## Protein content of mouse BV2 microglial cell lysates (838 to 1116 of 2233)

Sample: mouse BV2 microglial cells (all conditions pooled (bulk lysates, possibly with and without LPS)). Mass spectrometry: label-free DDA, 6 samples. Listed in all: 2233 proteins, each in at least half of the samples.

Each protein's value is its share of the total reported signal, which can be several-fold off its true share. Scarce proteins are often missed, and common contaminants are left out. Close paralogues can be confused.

838. Prmt5, Protein arginine N-methyltransferase 5 [Q8CIG8] [0.02%]
839. Adk, Adenosine kinase [P55264] [0.02%]
840. Pdcd5, Programmed cell death protein 5 [P56812] [0.02%]
841. Tpp2, Tripeptidyl-peptidase 2 [Q64514] [0.02%]
842. Dazap1, DAZ-associated protein 1 [Q9JII5] [0.02%]
843. Dpy30, Protein dpy-30 homolog [Q99LT0] [0.02%, detected in 5 of 6]
844. Srsf6, Serine/arginine-rich splicing factor 6 [Q3TWW8] [0.02%]
845. Mgl2, Macrophage galactose N-acetyl-galactosamine specific lectin 2 [Q8JZN1] [0.02%, detected in 4 of 6]
846. Tubb6, Tubulin beta-6 chain [Q922F4] [0.02%]
847. Echs1, Enoyl-CoA hydratase, mitochondrial [Q8BH95] [0.02%]
848. Samhd1, Deoxynucleoside triphosphate triphosphohydrolase SAMHD1 [Q60710] [0.019%]
849. Pdxk, Pyridoxal kinase [Q8K183] [0.019%]
850. Hnrnpul2, Heterogeneous nuclear ribonucleoprotein U-like protein 2 [Q00PI9] [0.019%]
851. Manf, Mesencephalic astrocyte-derived neurotrophic factor [Q9CXI5] [0.019%]
852. Grpel1, GrpE protein homolog 1, mitochondrial [Q99LP6] [0.019%]
853. Akt1, RAC-alpha serine/threonine-protein kinase [P31750] [0.019%]
854. Lypla2, Acyl-protein thioesterase 2 [Q9WTL7] [0.019%]
855. Snx3, Sorting nexin-3 [O70492] [0.019%]
856. Sf3a3, Splicing factor 3A subunit 3 [Q9D554] [0.019%]
857. Epb41l2, Band 4.1-like protein 2 [O70318] [0.019%]
858. Sf3a1, Splicing factor 3A subunit 1 [Q8K4Z5] [0.019%]
859. Csnk2a1, Casein kinase II subunit alpha [Q60737] [0.019%]
860. Acox1, Peroxisomal acyl-coenzyme A oxidase 1 [Q9R0H0] [0.019%]
861. Clint1, Clathrin interactor 1 [Q99KN9] [0.019%]
862. Snrnp40, U5 small nuclear ribonucleoprotein 40 kDa protein [Q6PE01] [0.019%]
863. Ptbp3, Polypyrimidine tract-binding protein 3 [Q8BHD7] [0.019%]
864. Twf2, Twinfilin-2 [Q9Z0P5] [0.019%]
865. Neu1, Sialidase-1 [O35657] [0.019%]
866. Ivd, Isovaleryl-CoA dehydrogenase, mitochondrial [Q9JHI5] [0.019%]
867. Chchd2, Coiled-coil-helix-coiled-coil-helix domain-containing protein 2 [Q9D1L0] [0.019%]
868. Dctn2, Dynactin subunit 2 [Q99KJ8] [0.019%]
869. Immt, MICOS complex subunit Mic60 [Q8CAQ8] [0.019%]
870. Actr1a, Alpha-centractin [P61164] [0.019%]
871. Eif5b, Eukaryotic translation initiation factor 5B [Q05D44] [0.019%]
872. Snx6, Sorting nexin-6 [Q6P8X1] [0.019%]
873. Twf1, Twinfilin-1 [Q91YR1] [0.019%]
874. Wdr12, Ribosome biogenesis protein WDR12 [Q9JJA4] [0.019%]
875. Cyba, Cytochrome b-245 light chain [Q61462] [0.019%]
876. Tomm20, Mitochondrial import receptor subunit TOM20 homolog [Q9DCC8] [0.019%]
877. Aifm1, Apoptosis-inducing factor 1, mitochondrial [Q9Z0X1] [0.019%]
878. Rsl1d1, Ribosomal L1 domain-containing protein 1 [Q8BVY0] [0.019%]
879. Mtch2, Mitochondrial carrier homolog 2 [Q791V5] [0.019%]
880. S100a13, Protein S100-A13 [P97352] [0.019%]
881. Cops2, COP9 signalosome complex subunit 2 [P61202] [0.019%]
882. Trappc11, Trafficking protein particle complex subunit 11 [B2RXC1] [0.019%]
883. Pfas, Phosphoribosylformylglycinamidine synthase [Q5SUR0] [0.019%]
884. Thop1, Thimet oligopeptidase [Q8C1A5] [0.018%]
885. Snu13, NHP2-like protein 1 [Q9D0T1] [0.018%]
886. Snrpc, U1 small nuclear ribonucleoprotein C [Q62241] [0.018%]
887. Ptprc, Receptor-type tyrosine-protein phosphatase C [P06800] [0.018%]
888. Pdhb, Pyruvate dehydrogenase E1 component subunit beta, mitochondrial [Q9D051] [0.018%]
889. Pabpc4, Polyadenylate-binding protein [Q91YZ8] [0.018%]
890. Fnbp1, Formin-binding protein 1 [Q80TY0] [0.018%, detected in 5 of 6]
891. Marcksl1, MARCKS-related protein [P28667] [0.018%]
892. Itgb2, Integrin beta-2 [P11835] [0.018%]
893. Rsu1, Ras suppressor protein 1 [Q01730] [0.018%]
894. Nolc1, Nucleolar and coiled-body phosphoprotein 1 [E9Q5C9] [0.018%]
895. Psme3, Proteasome activator complex subunit 3 [P61290] [0.018%]
896. Akr1b8, Aldose reductase-related protein 2 [P45377] [0.018%]
897. Luc7l2, Putative RNA-binding protein Luc7-like 2 [Q7TNC4] [0.018%]
898. Ipo7, Importin-7 [Q9EPL8] [0.018%]
899. Znrd2, Protein ZNRD2 [P56873] [0.018%]
900. Psmd5, 26S proteasome non-ATPase regulatory subunit 5 [Q8BJY1] [0.018%]
901. Rab2a/Rab2b, Ras-related protein Rab-2A [P53994] [0.018%]
902. Ide, Insulin-degrading enzyme [Q9JHR7] [0.018%]
903. Shtn1, Shootin-1 [Q8K2Q9] [0.018%]
904. Acaa1a/Acaa1b, 3-ketoacyl-CoA thiolase A, peroxisomal [Q921H8] [0.018%]
905. Spr, Sepiapterin reductase [Q64105] [0.018%]
906. Fbl, rRNA 2'-O-methyltransferase fibrillarin [P35550] [0.018%]
907. Eif4ebp1, Eukaryotic translation initiation factor 4E-binding protein 1 [Q60876] [0.018%]
908. Lman1, Protein ERGIC-53 [Q9D0F3] [0.018%]
909. Pafah1b1, Platelet-activating factor acetylhydrolase IB subunit beta [P63005] [0.018%]
910. Lrp1, Prolow-density lipoprotein receptor-related protein 1 [Q91ZX7] [0.018%]
911. Vta1, Vacuolar protein sorting-associated protein VTA1 homolog [Q9CR26] [0.018%]
912. Pafah1b2, Platelet-activating factor acetylhydrolase IB subunit alpha2 [Q61206] [0.018%]
913. Tmed2, Transmembrane emp24 domain-containing protein 2 [Q9R0Q3] [0.017%]
914. Mapk1, Mitogen-activated protein kinase 1 [P63085] [0.017%]
915. Lsm2, U6 snRNA-associated Sm-like protein LSm2 [O35900] [0.017%]
916. Sltm, SAFB-like transcription modulator [Q8CH25] [0.017%]
917. Srrm2, Serine/arginine repetitive matrix protein 2 [Q8BTI8] [0.017%]
918. Dnpep, Aspartyl aminopeptidase [Q9Z2W0] [0.017%]
919. Exoc4, Exocyst complex component 4 [O35382] [0.017%]
920. Prpsap1, Phosphoribosyl pyrophosphate synthase-associated protein 1 [Q9D0M1] [0.017%]
921. Copa, Coatomer subunit alpha [Q8CIE6] [0.017%]
922. Tecr, Very-long-chain enoyl-CoA reductase [Q9CY27] [0.017%]
923. Uba2, SUMO-activating enzyme subunit 2 [Q9Z1F9] [0.017%]
924. Safb, Scaffold attachment factor B1 [D3YXK2] [0.017%]
925. Plcg2, 1-phosphatidylinositol 4,5-bisphosphate phosphodiesterase gamma-2 [Q8CIH5] [0.017%]
926. Arhgap1, Rho GTPase-activating protein 1 [Q5FWK3] [0.017%]
927. Ckb, Creatine kinase B-type [Q04447] [0.017%]
928. Sfxn1, Sideroflexin-1 [Q99JR1] [0.017%]
929. FAM120A, Constitutive coactivator of PPAR-gamma-like protein 1 [Q6A0A9] [0.017%]
930. Dek, Protein DEK [Q7TNV0] [0.017%]
931. Fam50a, Protein FAM50A [Q9WV03] [0.017%]
932. Gng12, Guanine nucleotide-binding protein G(I)/G(S)/G(O) subunit gamma-12 [Q9DAS9] [0.017%]
933. Myg1, MYG1 exonuclease [Q9JK81] [0.017%]
934. Npm3, Nucleoplasmin-3 [Q9CPP0] [0.017%]
935. Nmt1, Glycylpeptide N-tetradecanoyltransferase 1 [O70310] [0.017%]
936. Idh3g, Isocitrate dehydrogenase [NAD] subunit gamma 1, mitochondrial [P70404] [0.017%]
937. Trap1, Heat shock protein 75 kDa, mitochondrial [Q9CQN1] [0.017%]
938. Glo1, Lactoylglutathione lyase [Q9CPU0] [0.017%]
939. Arcn1, Coatomer subunit delta [Q5XJY5] [0.017%]
940. Gmfb, Glia maturation factor beta [Q9CQI3] [0.017%]
941. Vasp, Vasodilator-stimulated phosphoprotein [P70460] [0.017%]
942. Tmco1, Calcium load-activated calcium channel [Q921L3] [0.017%]
943. Ap1b1, AP-1 complex subunit beta-1 [O35643] [0.017%]
944. Aco1, Cytoplasmic aconitate hydratase [P28271] [0.017%]
945. Ahnak2 [E9PYB0] [0.017%]
946. Pdha1, Pyruvate dehydrogenase E1 component subunit alpha, somatic form, mitochondrial [P35486] [0.016%]
947. Ubqln1, Ubiquilin-1 [Q8R317] [0.016%]
948. Arrb1, Beta-arrestin-1 [Q8BWG8] [0.016%]
949. Rap1b, Ras-related protein Rap-1b [Q99JI6] [0.016%]
950. Prpf8, Pre-mRNA-processing-splicing factor 8 [Q99PV0] [0.016%]
951. Sdhb, Succinate dehydrogenase [ubiquinone] iron-sulfur subunit, mitochondrial [Q9CQA3] [0.016%]
952. Oasl1, 2'-5'-oligoadenylate synthase-like protein 1 [Q8VI94] [0.016%, detected in 4 of 6]
953. Hexb, Beta-hexosaminidase subunit beta [P20060] [0.016%]
954. Pfdn6, Prefoldin subunit 6 [Q03958] [0.016%]
955. Apeh, Acylamino-acid-releasing enzyme [Q8R146] [0.016%]
956. Srrt, Serrate RNA effector molecule homolog [Q99MR6] [0.016%]
957. Epg5, Ectopic P granules protein 5 homolog [Q80TA9] [0.016%]
958. Etf1, Eukaryotic peptide chain release factor subunit 1 [Q8BWY3] [0.016%]
959. Xpo1, Exportin-1 [Q6P5F9] [0.016%]
960. Ehd1, EH domain-containing protein 1 [Q9WVK4] [0.016%]
961. Eif3m, Eukaryotic translation initiation factor 3 subunit M [Q99JX4] [0.016%]
962. Hexa, Beta-hexosaminidase subunit alpha [P29416] [0.016%]
963. Cops5, COP9 signalosome complex subunit 5 [O35864] [0.016%]
964. Acat2, Acetyl-CoA acetyltransferase, cytosolic [Q8CAY6] [0.016%]
965. Cyth4, Cytohesin-4 [Q80YW0] [0.016%, detected in 4 of 6]
966. Pfdn4, Prefoldin subunit 4 [E9Q6U4] [0.016%]
967. Tapbp, Tapasin [Q9R233] [0.016%]
968. Erp44, Endoplasmic reticulum resident protein 44 [Q9D1Q6] [0.016%]
969. Sec22b, Vesicle-trafficking protein SEC22b [O08547] [0.016%]
970. Slc3a2, Amino acid transporter heavy chain SLC3A2 [P10852] [0.016%]
971. Cltb, Clathrin light chain B [Q6IRU5] [0.016%]
972. Clpp, ATP-dependent Clp protease proteolytic subunit, mitochondrial [O88696] [0.016%]
973. H2-K1, H-2 class I histocompatibility antigen, K-B alpha chain [P01901] [0.016%]
974. Idi1, Isopentenyl-diphosphate Delta-isomerase 1 [P58044] [0.016%]
975. Cisd1, CDGSH iron-sulfur domain-containing protein 1 [Q91WS0] [0.016%]
976. Fam107b, Protein FAM107B [Q3TGF2] [0.016%]
977. Copg1, Coatomer subunit gamma-1 [Q9QZE5] [0.016%]
978. Calu, Calumenin [O35887] [0.016%]
979. Pfdn1, Prefoldin subunit 1 [Q9CWM4] [0.016%]
980. Cops4, COP9 signalosome complex subunit 4 [O88544] [0.016%]
981. Myof, Myoferlin [Q69ZN7] [0.016%]
982. Gba1, Lysosomal acid glucosylceramidase [P17439] [0.016%]
983. Thrap3, Thyroid hormone receptor-associated protein 3 [Q569Z6] [0.016%]
984. Mvd, Diphosphomevalonate decarboxylase [Q99JF5] [0.016%]
985. Naa50, N-alpha-acetyltransferase 50 [Q6PGB6] [0.016%]
986. Bclaf1, Bcl-2-associated transcription factor 1 [Q8K019] [0.016%]
987. Znf207, BUB3-interacting and GLEBS motif-containing protein ZNF207 [Q9JMD0] [0.015%]
988. Cnn3, Calponin-3 [Q9DAW9] [0.015%]
989. Cyrib, CYFIP-related Rac1 interactor B [Q921M7] [0.015%]
990. Ccs, Copper chaperone for superoxide dismutase [Q9WU84] [0.015%]
991. Dcps, m7GpppX diphosphatase [Q9DAR7] [0.015%]
992. Snrnp200, U5 small nuclear ribonucleoprotein 200 kDa helicase [Q6P4T2] [0.015%]
993. Tcea1, Transcription elongation factor A protein 1 [P10711] [0.015%]
994. Bola1, BolA-like protein 1 [Q9D8S9] [0.015%]
995. Sf3b5, Splicing factor 3B subunit 5 [Q923D4] [0.015%]
996. Jpt2, Jupiter microtubule associated homolog 2 [Q6PGH2] [0.015%]
997. Pea15, Astrocytic phosphoprotein PEA-15 [Q62048] [0.015%]
998. Shmt1, Serine hydroxymethyltransferase, cytosolic [P50431] [0.015%]
999. Bpnt1, 3'(2'),5'-bisphosphate nucleotidase 1 [Q9Z0S1] [0.015%]
1000. Trmt1, tRNA (guanine(26)-N(2))-dimethyltransferase [Q3TX08] [0.015%]
1001. Galk2, N-acetylgalactosamine kinase [Q68FH4] [0.015%]
1002. Ddx19a, ATP-dependent RNA helicase DDX19A [Q61655] [0.015%]
1003. Vwa5a, von Willebrand factor A domain-containing protein 5A [Q99KC8] [0.015%]
1004. Fabp3, Fatty acid-binding protein, heart [P11404] [0.015%]
1005. Vav1, Proto-oncogene vav [P27870] [0.015%]
1006. Naa15, N-alpha-acetyltransferase 15, NatA auxiliary subunit [Q80UM3] [0.015%]
1007. Stxbp2, Syntaxin-binding protein 2 [Q64324] [0.015%]
1008. Tnfaip8l2, Tumor necrosis factor alpha-induced protein 8-like protein 2 [Q9D8Y7] [0.015%]
1009. Ugt1a7, UDP-glucuronosyltransferase 1A7 [Q6ZQM8] [0.015%]
1010. Dlst, Dihydrolipoyllysine-residue succinyltransferase component of 2-oxoglutarate dehydrogenase complex, mitochondrial [Q9D2G2] [0.015%]
1011. Cand1, Cullin-associated NEDD8-dissociated protein 1 [Q6ZQ38] [0.015%]
1012. Syk, Tyrosine-protein kinase SYK [P48025] [0.015%]
1013. Tmed7, Transmembrane emp24 domain-containing protein 7 [E9Q7G1] [0.015%]
1014. Ckap4, Cytoskeleton-associated protein 4 [Q8BMK4] [0.015%]
1015. Cope, Coatomer subunit epsilon [O89079] [0.015%]
1016. Slk, STE20-like serine/threonine-protein kinase [O54988] [0.015%]
1017. Hebp1, Heme-binding protein 1 [Q9R257] [0.015%]
1018. Ass1, Argininosuccinate synthase [P16460] [0.014%]
1019. Hadhb, Trifunctional enzyme subunit beta, mitochondrial [Q99JY0] [0.014%]
1020. Ppp1r7, Protein phosphatase 1 regulatory subunit 7 [Q3UM45] [0.014%]
1021. Dnph1, 5-hydroxymethyl-dUMP N-hydrolase [Q80VJ3] [0.014%]
1022. Timm9, Mitochondrial import inner membrane translocase subunit Tim9 [Q9WV98] [0.014%, detected in 5 of 6]
1023. Eml2, Echinoderm microtubule-associated protein-like 2 [Q7TNG5] [0.014%]
1024. Dnaja1, DnaJ homolog subfamily A member 1 [P63037] [0.014%]
1025. Dlat, Dihydrolipoyllysine-residue acetyltransferase component of pyruvate dehydrogenase complex, mitochondrial [Q8BMF4] [0.014%]
1026. Cops6, COP9 signalosome complex subunit 6 [O88545] [0.014%]
1027. Kpna6/Kpna1, Importin subunit alpha-7 [O35345] [0.014%]
1028. Rnmt, mRNA cap guanine-N(7) methyltransferase [Q9D0L8] [0.014%]
1029. Plpbp, Pyridoxal phosphate homeostasis protein [Q9Z2Y8] [0.014%]
1030. Ptpa, Serine/threonine-protein phosphatase 2A activator [P58389] [0.014%]
1031. Ncf1, Neutrophil cytosol factor 1 [Q09014] [0.014%]
1032. Arf6, ADP-ribosylation factor 6 [P62331] [0.014%]
1033. Gcn1, Stalled ribosome sensor GCN1 [E9PVA8] [0.014%]
1034. Lonp1, Lon protease homolog, mitochondrial [Q8CGK3] [0.014%]
1035. Skic8, Superkiller complex protein 8 [Q9ERF3] [0.014%]
1036. Bub3, Mitotic checkpoint protein BUB3 [Q9WVA3] [0.014%]
1037. Oxsr1, Serine/threonine-protein kinase OSR1 [Q6P9R2] [0.014%]
1038. Tpm1, Tropomyosin alpha-1 chain [P58771] [0.014%]
1039. RTRAF, RNA transcription, translation and transport factor protein [Q9CQE8] [0.014%]
1040. Maoa, Amine oxidase [flavin-containing] A [Q64133] [0.014%]
1041. Cd44, CD44 antigen [P15379] [0.014%]
1042. Stoml2, Stomatin-like protein 2, mitochondrial [Q99JB2] [0.014%]
1043. Gtpbp4, GTP-binding protein 4 [Q99ME9] [0.014%]
1044. Bcap31, B-cell receptor-associated protein 31 [Q61335] [0.014%]
1045. Gpt, Alanine aminotransferase 1 [Q8QZR5] [0.014%]
1046. Erlin2, Erlin-2 [Q8BFZ9] [0.014%]
1047. Rap1gds1, Rap1 GTPase-GDP dissociation stimulator 1 [E9Q912] [0.014%]
1048. Pla2g4a, Cytosolic phospholipase A2 [P47713] [0.014%]
1049. Lancl1, Glutathione S-transferase LANCL1 [O89112] [0.014%]
1050. Upf1, Regulator of nonsense transcripts 1 [Q9EPU0] [0.014%]
1051. Dnm2, Dynamin-2 [P39054] [0.014%]
1052. Gdi1, Rab GDP dissociation inhibitor alpha [P50396] [0.014%]
1053. Osbpl8, Oxysterol-binding protein-related protein 8 [B9EJ86] [0.014%]
1054. Igf2bp3, Insulin-like growth factor 2 mRNA-binding protein 3 [Q9CPN8] [0.014%]
1055. Lbr, Delta(14)-sterol reductase LBR [Q3U9G9] [0.014%, detected in 5 of 6]
1056. Arpc5l, Actin-related protein 2/3 complex subunit 5-like protein [Q9D898] [0.014%]
1057. Usp24, Ubiquitin carboxyl-terminal hydrolase 24 [B1AY13] [0.014%]
1058. Tpr, Nucleoprotein TPR [F6ZDS4] [0.013%]
1059. Pin1, Peptidyl-prolyl cis-trans isomerase NIMA-interacting 1 [Q9QUR7] [0.013%]
1060. Acat1, Acetyl-CoA acetyltransferase, mitochondrial [Q8QZT1] [0.013%]
1061. Picalm, Phosphatidylinositol-binding clathrin assembly protein [Q7M6Y3] [0.013%]
1062. Agps, Alkyldihydroxyacetonephosphate synthase, peroxisomal [Q8C0I1] [0.013%]
1063. Pgp, Glycerol-3-phosphate phosphatase [Q8CHP8] [0.013%]
1064. Csnk2b, Casein kinase II subunit beta [P67871] [0.013%]
1065. Myef2, Myelin expression factor 2 [Q8C854] [0.013%]
1066. Naxe, NAD(P)H-hydrate epimerase [Q8K4Z3] [0.013%]
1067. Sec31a, Protein transport protein Sec31A [Q3UPL0] [0.013%]
1068. Ilf3, Interleukin enhancer-binding factor 3 [Q9Z1X4] [0.013%]
1069. Dut, Deoxyuridine 5'-triphosphate nucleotidohydrolase [Q9CQ43] [0.013%]
1070. Prpf40a, Pre-mRNA-processing factor 40 homolog A [Q9R1C7] [0.013%]
1071. Suclg1, Succinate--CoA ligase [ADP/GDP-forming] subunit alpha, mitochondrial [Q9WUM5] [0.013%]
1072. Gnas, Guanine nucleotide-binding protein G(s) subunit alpha isoforms short [P63094] [0.013%]
1073. Lta4h, Leukotriene A-4 hydrolase [P24527] [0.013%]
1074. Cab39, Calcium-binding protein 39 [Q06138] [0.013%]
1075. Tacc2, Transforming acidic coiled-coil-containing protein 2 [Q9JJG0] [0.013%]
1076. Mt2, Metallothionein-2 [P02798] [0.013%]
1077. Smc2, Structural maintenance of chromosomes protein 2 [Q8CG48] [0.013%]
1078. Scly, Selenocysteine lyase [Q9JLI6] [0.013%]
1079. Snx27, Sorting nexin-27 [Q3UHD6] [0.013%]
1080. Polr2b, DNA-directed RNA polymerase II subunit RPB2 [Q8CFI7] [0.013%]
1081. Hmgb3, High mobility group protein B3 [O54879] [0.013%]
1082. Ap1g1, AP-1 complex subunit gamma-1 [P22892] [0.013%]
1083. Mesd, LRP chaperone MESD [Q9ERE7] [0.013%]
1084. Fkbp2, Peptidyl-prolyl cis-trans isomerase FKBP2 [P45878] [0.013%]
1085. Sri, Sorcin [Q6P069] [0.013%]
1086. Ube2q1/Ube2q2, Ubiquitin-conjugating enzyme E2 Q1 [Q7TSS2] [0.013%]
1087. Ap1m1, AP-1 complex subunit mu-1 [P35585] [0.013%]
1088. Stx7, Syntaxin-7 [O70439] [0.013%]
1089. Ap3b1, AP-3 complex subunit beta-1 [Q9Z1T1] [0.013%]
1090. Cyc1, Cytochrome c1, heme protein, mitochondrial [Q9D0M3] [0.013%]
1091. Dynlt1, Dynein light chain Tctex-type 1 [P51807] [0.013%]
1092. Pnn, Pinin [O35691] [0.013%]
1093. Cyria, CYFIP-related Rac1 interactor A [Q8BHZ0] [0.013%]
1094. Grhpr, Glyoxylate reductase/hydroxypyruvate reductase [Q91Z53] [0.013%]
1095. Nsf, Vesicle-fusing ATPase [P46460] [0.013%]
1096. Mix23, Protein MIX23 [Q8R3Q6] [0.013%]
1097. Tecpr1, Tectonin beta-propeller repeat-containing protein 1 [Q80VP0] [0.013%]
1098. Ncf4, Neutrophil cytosol factor 4 [P97369] [0.013%]
1099. Hs1bp3, HCLS1-binding protein 3 [Q3TC93] [0.013%]
1100. Lims1, LIM and senescent cell antigen-like-containing domain protein 1 [Q99JW4] [0.013%]
1101. Dnm1l, Dynamin-1-like protein [Q8K1M6] [0.013%]
1102. Mapk3, Mitogen-activated protein kinase 3 [Q63844] [0.013%]
1103. Snrpg, Small nuclear ribonucleoprotein G [P62309] [0.013%]
1104. Gla, Alpha-galactosidase A [P51569] [0.013%]
1105. Spcs3, Signal peptidase complex subunit 3 [Q6ZWQ7] [0.013%]
1106. Trmt112, Multifunctional methyltransferase subunit TRM112-like protein [Q9DCG9] [0.013%]
1107. Oat, Ornithine aminotransferase, mitochondrial [P29758] [0.013%]
1108. Cdk1, Cyclin-dependent kinase 1 [P11440] [0.013%]
1109. Prkaca, cAMP-dependent protein kinase catalytic subunit alpha [P05132] [0.013%]
1110. Cops3, COP9 signalosome complex subunit 3 [O88543] [0.013%]
1111. Ythdf1, YTH domain-containing family protein 1 [P59326] [0.013%]
1112. Eif4g1, Eukaryotic translation initiation factor 4 gamma 1 [Q6NZJ6] [0.013%]
1113. Arl6ip5, PRA1 family protein 3 [Q8R5J9] [0.013%]
1114. Gbe1, 1,4-alpha-glucan-branching enzyme [Q9D6Y9] [0.013%]
1115. Rbm25, RNA-binding protein 25 [B2RY56] [0.012%]
1116. Metap1, Methionine aminopeptidase 1 [Q8BP48] [0.012%]